SNRPG (Small nuclear ribonucleoprotein G), Homo sapiens

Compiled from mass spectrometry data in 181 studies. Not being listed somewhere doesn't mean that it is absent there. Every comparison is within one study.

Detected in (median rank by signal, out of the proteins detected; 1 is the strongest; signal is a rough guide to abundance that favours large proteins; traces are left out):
- OV81.2 cells — rank 60 of 7200 (1 study)
- PEO1 cells — rank 62 of 6300 (1 study)
- OV231 cells — rank 86 of 7200 (1 study)
- induced hepatocytes — rank 81 of 5900 (1 study)
- OVCAR-3 cells — rank 120 of 7300 (1 study)
- QBI-293 cells — rank 150 of 7000 (1 study)
- skin tumor — rank 250 of 6500 (1 study)
- KM12 cells — rank 260 of 6700 (1 study)
- RCC4 cells — rank 260 of 6300 (1 study)
- BE(2)-C cells — rank 320 of 7400 (1 study)
- SW1463 cells — rank 360 of 8600 (1 study)
- bone marrow plasma cells — rank 210 of 2800 (1 study)
- Burkitt lymphoma tumor — rank 380 of 4900 (1 study)
- SEM cells — rank 500 of 8100 (1 study)
- HK-2 cells — rank 420 of 4600 (2 studies, 200 to 640)
- Ramos cells — rank 500 of 6600 (3 studies, 120 to 930)
- HSC-6 cells — rank 360 of 3200 (1 study)
- OVCAR-8 cells — rank 550 of 6000 (1 study)
- MIA PaCa-2 cells — rank 530 of 5600 (4 studies, 300 to 1900)
- Calu-3 cells — rank 620 of 7400 (1 study)
- SH-SY5Y cells — rank 690 of 8700 (5 studies, 200 to 2200)
- pluripotent stem cells — rank 570 of 5600 (1 study)
- VL-17A cells — rank 640 of 6100 (1 study)
- Mast97 cells — rank 800 of 8700 (1 study)
- cancer cell lines — rank 700 of 6600 (1 study)
- UM-UC-3 cells — rank 670 of 5200 (1 study)
- 293T cells (Homo sapiens with Severe acute respiratory syndrome coronavirus 2) — rank 820 of 7600 (1 study)
- 293T cells — rank 840 of 7600 (1 study)
- SCC-25 cells — rank 550 of 3300 (1 study)
- MAST109 cells — rank 910 of 8700 (1 study)
- KCNR cells — rank 920 of 8700 (1 study)
- cancer-associated fibroblasts — rank 870 of 6400 (1 study)
- tumor pericytes — rank 820 of 5600 (1 study)
- bone marrow — rank 490 of 1900 (1 study)
- Huh7 cells (Homo sapiens with Severe acute respiratory syndrome coronavirus 2) — rank 990 of 7600 (1 study)
- LS180 cells — rank 1200 of 11000 (1 study)
- BJ-5ta cells — rank 980 of 6400 (1 study)
- Huh7 cells — rank 1000 of 6900 (5 studies, 210 to 1500)
- Huh7 xenograft tumor (Homo sapiens with Mus musculus) — rank 840 of 4400 (1 study)
- Caco-2 cells (Homo sapiens with Severe acute respiratory syndrome coronavirus 2) — rank 1000 of 5900 (2 studies, 830 to 1200)
- K562 cells — rank 1100 of 6900 (7 studies, 410 to 2400)
- Huh7 cells (Homo sapiens with MERS coronavirus) — rank 1100 of 6900 (1 study)
- BeWo b30 cells — rank 850 of 4000 (1 study)
- SK-MEL-28 cells — rank 1100 of 7000 (2 studies, 640 to 1600)
- MDA-MB-468 cells — rank 1300 of 8200 (2 studies)
- placental villi — rank 800 of 3200 (1 study)
- MOLT-4 cells — rank 1000 of 5000 (1 study)
- AMO-1 cells — rank 1000 of 5300 (1 study)
- Caco-2 cells — rank 1200 of 6800 (3 studies, 810 to 4500)
- placental villi (Homo sapiens with Zika virus) — rank 840 of 3200 (1 study)
- U1 cells (Homo sapiens with Human immunodeficiency virus 1) — rank 1200 of 6400 (1 study)
- embryonic stem cells — rank 1200 of 6900 (3 studies, 620 to 1900)
- MDA-MB-231-LM2 cells — rank 1100 of 5600 (1 study)
- JSQ-3 cells — rank 870 of 3300 (1 study)
- BT-549 cells — rank 1200 of 5900 (2 studies)
- Calu-3 cells (Homo sapiens with Severe acute respiratory syndrome coronavirus 2) — rank 1400 of 7400 (3 studies, 800 to 2600)
- pancreatic stellate cells — rank 1000 of 4200 (1 study)
- astrocytes (Homo sapiens with Human immunodeficiency virus 1 with Severe acute respiratory syndrome coronavirus 2) — rank 1200 of 5600 (1 study)
- SeAx cells — rank 960 of 3500 (1 study)
- olfactory neuroepithelial cells — rank 900 of 2900 (1 study)
- astrocytes (Homo sapiens with Severe acute respiratory syndrome coronavirus 2) — rank 1300 of 5600 (1 study)
- MDA-MB-231 cells — rank 1300 of 5700 (11 studies, middle half 900 to 2000)
- OKF6/TERT1 cells — rank 1100 of 4100 (1 study)
- hTERT RPE-1 cells — rank 1500 of 7800 (2 studies, 340 to 2700)
- 786-O cells — rank 710 of 1600 (1 study)
- dermal microvascular endothelial cells — rank 1400 of 6700 (2 studies, 480 to 2400)
- SQ20B cells — rank 1000 of 3200 (1 study)
- SF188 cells — rank 980 of 2800 (1 study)
- N/TERT-1 keratinocytes — rank 1600 of 6900 (1 study)
- T47D cells — rank 1400 of 5600 (3 studies, 1300 to 1700)
- SK-BR-3 cells — rank 1400 of 5600 (1 study)
- low-grade serous ovarian carcinoma cell lines — rank 1400 of 5500 (1 study)
- colorectal cancer organoids — rank 1500 of 6200 (1 study)
- HMC3 cells — rank 1800 of 8200 (1 study)
- SCC61 cells — rank 1100 of 3300 (1 study)
- A673 cells — rank 1600 of 6300 (1 study)
- melanoma — rank 1700 of 7300 (1 study)
- RPE-1 cells — rank 940 of 2200 (2 studies, 750 to 1100)
- astrocytes — rank 1500 of 5600 (1 study)
- KBM-7 cells — rank 1800 of 7500 (1 study)
- SW620 cells — rank 1800 of 7900 (1 study)
- lung tumor — rank 1700 of 6800 (2 studies, 520 to 2900)
- BT-474 cells — rank 1500 of 5200 (2 studies, 1400 to 1600)
- T-ALL cells — rank 1800 of 7500 (1 study)
- thyroid — rank 950 of 1900 (1 study)
- iPSC-derived neuronal cells — rank 1900 of 7600 (1 study)
- coronary artery endothelial cells — rank 1400 of 3900 (2 studies, 700 to 2000)
- breast — rank 1700 of 5900 (1 study)
- 1321N1 cells — rank 2300 of 11000 (1 study)
- WM-266-4 cells — rank 1100 of 2500 (1 study)
- endothelial cells — rank 1200 of 2700 (2 studies, 270 to 2000)
- U937 cells — rank 1900 of 6800 (2 studies, 1300 to 2500)
- monocytes — rank 1300 of 3000 (1 study)
- THP-1 macrophages — rank 1700 of 4800 (3 studies, 920 to 1800)
- NALM-6 cells — rank 2200 of 8100 (1 study)
- Huh7 cells (Homo sapiens with SARS coronavirus) — rank 2000 of 6500 (1 study)
- pancreatic stroma — rank 1800 of 5300 (1 study)
- THP-1 cells (Homo sapiens with Mycobacterium marinum) — rank 1400 of 3100 (1 study)
- cortical organoids — rank 1900 of 4900 (2 studies, 1800 to 2000)
- A549 cells (Homo sapiens with Human adenovirus C serotype 5) — rank 2000 of 5600 (1 study)
- mesangial cells — rank 2300 of 6800 (1 study)
- pancreatic duct-like organoids — rank 2000 of 5200 (2 studies)
- right atrium — rank 2100 of 5300 (1 study)
- adipocytes — rank 1700 of 3700 (2 studies, 1500 to 2000)
- Kasumi-1 cells — rank 1800 of 4200 (1 study)
- VCaP cells — rank 2400 of 7100 (1 study)
- exocrine pancreas parenchyma — rank 2200 of 5900 (1 study)
- aortic smooth muscle cells — rank 2100 of 5300 (1 study)
- iPSC-derived neural cells — rank 2700 of 8300 (1 study)
- pericytes (Homo sapiens with Human immunodeficiency virus 1 with Severe acute respiratory syndrome coronavirus 2) — rank 2400 of 6500 (1 study)
- pericytes (Homo sapiens with Severe acute respiratory syndrome coronavirus 2) — rank 2400 of 6500 (1 study)
- thoracic aorta — rank 2400 of 6800 (1 study)
- Ewing sarcoma xenograft tumors (Homo sapiens with Mus musculus) — rank 2200 of 5600 (1 study)
- luminal progenitor cells — rank 2300 of 5800 (1 study)
- T24 cells — rank 2300 of 5700 (1 study)
- fibroblasts (Homo sapiens with human cytomegalovirus) — rank 2500 of 6600 (1 study)
- coronary artery smooth muscle cells — rank 1900 of 3800 (1 study)
- pericytes — rank 2500 of 6500 (1 study)
- brainstem organoids — rank 1700 of 3000 (1 study)
- fibroblasts (Homo sapiens with Human betaherpesvirus 5) — rank 2600 of 6900 (1 study)
- DKFZ-BT66 cells — rank 2400 of 5700 (1 study)
- liver — rank 2500 of 5900 (2 studies, 2100 to 2900)
- DKFZ-BT40 cells — rank 2500 of 5600 (1 study)
- myospheres — rank 1700 of 2500 (1 study)
- left ventricle — rank 2400 of 5000 (1 study)
- organotypic epidermis — rank 2800 of 6700 (1 study)
- CD4+CCR6+ T cells — rank 2400 of 5000 (1 study)
- GSC456 glioblastoma stem cells — rank 2900 of 7000 (1 study)
- iPSC-derived astrocytes (Homo sapiens with JC polyomavirus) — rank 3100 of 7600 (1 study)
- fibroblasts — rank 3000 of 7300 (3 studies, 750 to 4100)
- CHLA-266 cells — rank 1900 of 2700 (1 study)
- stem cell-derived cardiomyocyte aggregates — rank 2200 of 4000 (1 study)
- HFFF-TERT fibroblasts — rank 2700 of 5700 (1 study)
- nasal mucosa — rank 2300 of 4000 (1 study)
- OECM-1 cells — rank 3000 of 6700 (1 study)
- iPSC-derived microglia — rank 3000 of 6500 (1 study)
- HFFF-TERT fibroblasts (Homo sapiens with Vaccinia virus) — rank 2900 of 5800 (1 study)
- 1BR3-hTERT cells — rank 3500 of 7400 (1 study)
- HFFF-TERT fibroblasts (Homo sapiens with Human betaherpesvirus 5) — rank 3600 of 7800 (1 study)
- MRC-5 cells — rank 3200 of 5900 (1 study)
- MCF7 and T47D cells — rank 3600 of 7400 (1 study)
- MRC-5 cells (Homo sapiens with Simian adenovirus Y25 with Severe acute respiratory syndrome coronavirus 2) — rank 3300 of 5900 (1 study)
- left atrium — rank 3100 of 5300 (1 study)
- naive pluripotent stem cells — rank 2800 of 4300 (1 study)
- A549 cells (Homo sapiens with Simian adenovirus Y25 with Severe acute respiratory syndrome coronavirus 2) — rank 3500 of 6400 (1 study)
- myotubes — rank 3000 of 4800 (1 study)
- HFFF-TERT fibroblasts (Homo sapiens with human cytomegalovirus) — rank 3400 of 5800 (1 study)
- SNU-C5 cells — rank 4100 of 8000 (1 study)
- SNU-C5 cells (Homo sapiens with Escherichia coli) — rank 4500 of 9100 (1 study)
- fibroblasts (Homo sapiens with Murine respirovirus) — rank 4100 of 7300 (1 study)
- kidney tubular epithelial cells — rank 5000 of 9200 (1 study)
- white matter — rank 4400 of 6900 (1 study)
- ovarian clear cell carcinoma cells — rank 4200 of 6100 (1 study)
- MEL202 R625G-DEG cells — rank 4800 of 7900 (1 study)

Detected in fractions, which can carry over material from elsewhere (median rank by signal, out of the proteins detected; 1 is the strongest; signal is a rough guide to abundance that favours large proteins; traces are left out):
- HEK293F cells, nucleus — rank 73 of 5100 (1 study)
- HEK293 cells, chromatin — rank 120 of 4500 (1 study)
- coronary artery endothelial cells, nucleus — rank 74 of 1200 (1 study)
- HAP1 cells, nucleus — rank 280 of 2400 (1 study)
- HEK293F cells, cytoplasm — rank 580 of 5700 (1 study)
- Jurkat cells, extracellular vesicles — rank 480 of 3600 (1 study)
- colorectal cancer cell lines, culture medium — rank 520 of 4100 (1 study)
- pancreatic cancer cell lines, culture medium — rank 550 of 4100 (1 study)
- KU812 cells, RNA-binding proteome — rank 330 of 1400 (1 study)
- lung cancer cell lines, culture medium — rank 610 of 4100 (1 study)
- lung, soluble fraction — rank 480 of 2300 (1 study)
- HCT116 cells, nucleus — rank 620 of 2700 (1 study)
- kidney organoids, cellular fraction — rank 800 of 4100 (1 study)
- cancer-associated fibroblasts, culture medium — rank 860 of 4100 (1 study)
- kidney organoids, extracellular matrix — rank 1000 of 3500 (1 study)
- fibroblasts, nucleus (Homo sapiens with Murine respirovirus) — rank 2000 of 6600 (1 study)

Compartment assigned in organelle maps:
- nucleus — U2OS cells, NCI-H2009 cells, SGBS preadipocytes, CFBE41o- cells

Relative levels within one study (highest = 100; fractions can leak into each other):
- bone cancer cell lines 100, autonomic ganglia cancer cell lines 90, haematopoietic and lymphoid cancer cell lines 81, endometrium cancer cell lines 77, down to pleura cancer cell lines 42
- stromal vascular fraction 100, white adipose tissue 48, adipocytes 38

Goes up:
- Alzheimer's disease vs healthy control — detergent-insoluble fraction of dorsolateral prefrontal cortex from human post-mortem brain — 3.6× (n=12)
- wild-type COX4I1 cDNA vs empty vector — mitochondria isolated from COX4I1-knockout human MOLM-13 leukemia cells — 1.5× (n=3)

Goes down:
- AAV5 triple transfection (72 h) vs mock transfection — human FreeStyle 293-F (HEK293) suspension cells — 2.4× (n=3)
- day 7 of neuronal induction vs undifferentiated iPSCs — human iPSC-derived cells carrying doxycycline-inducible NGN2, cultured feeder-free — 1.6× (n=3)
- day 60 vs day 5 of maturation, wild type — human iPSC-derived cardiomyocytes — 14× (n=3)
- day 13 of differentiation vs day 0 iPSCs — human Ff-I01 iPSCs differentiated into hepatocyte-like cells in 2D culture — 1.3× (n=3)
- day 17 of differentiation vs day 0 iPSCs — human Ff-I01 iPSCs differentiated into hepatocyte-like cells in 2D culture — 1.4× (n=2)
- day 21 of differentiation vs day 0 iPSCs — human Ff-I01 iPSCs differentiated into hepatocyte-like cells in 2D culture — 2× (n=3)
- palbociclib (7 days) vs DMSO, in serum-containing medium — human MDA-MB-231 breast cancer cells — 1.6× (n=2)
- palbociclib (7 days) vs DMSO, serum-free medium for the last 24 h — human MDA-MB-231 breast cancer cells — 1.4× (n=3)
- day 10 vs day 1 of differentiation, without IGF1 — primary human myotubes differentiated in culture from skeletal muscle myoblasts in serum-free medium — 1.6× (n=4)
- day 8 vs day 0 of neuronal induction, 3D culture — human ReNcell neural stem cells differentiated into neurons — 1.8× (n=2)
- day 18 vs day 0 of neuronal induction, 3D culture — human ReNcell neural stem cells differentiated into neurons — 2.1× (n=2)

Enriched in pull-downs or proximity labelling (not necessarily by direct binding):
- TurboID-HMGB2 pull-down vs nuclear-localized TurboID control — streptavidin pull-downs of biotinylated proteins from human A375 melanoma cells expressing TurboID-HMGB2 vs streptavidin pull-downs of biotinylated proteins from human A375 melanoma cells expressing nuclear-localized TurboID — 2.3× (n=3)
- biotin labeling vs no biotin, both after bafilomycin A1 pretreatment — streptavidin pull-downs from human cells expressing miniTurbo-OPTN-GFP — 4.4× (n=4)
- SH-SZT2 pull-down (starved) vs SH-GFP pull-down — anti-Strep pull-downs from human HEK293 Flp-In T-REx cells inducibly expressing SH-tagged bait — quantified only in SZT2 starved (n=6)

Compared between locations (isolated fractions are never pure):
- primary adipocytes vs stromal vascular fraction — Homo sapiens — 2.6× lower (n=7)
- CAF secretome vs colorectal cancer cell secretome — Homo sapiens culture medium — 1.4× lower (n=9)
- nucleus vs cytosol, resting cells — Homo sapiens CD4+ T cells — 2.7× higher (n=3)
- nuclear fraction vs cytoplasmic fraction — Homo sapiens HEK293F cells — 8.4× higher (n=4)
- SCC-25 cells vs HSC-6 cells — Homo sapiens — 1.5× lower (n=3)
- whole adipose tissue vs stromal vascular fraction — Homo sapiens — 1.9× lower (n=7)

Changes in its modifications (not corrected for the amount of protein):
- K20 ubiquitination (diGly remnant on lysine) (P62308): CCNF knockout vs wild type — human SH-SY5Y cells — 1.8× lower (n=4)
- S66 phosphorylation (P62308): 10% serum (10 min) vs untreated — human cardiac myocytes (HCM) in culture — 1.8× higher (n=4)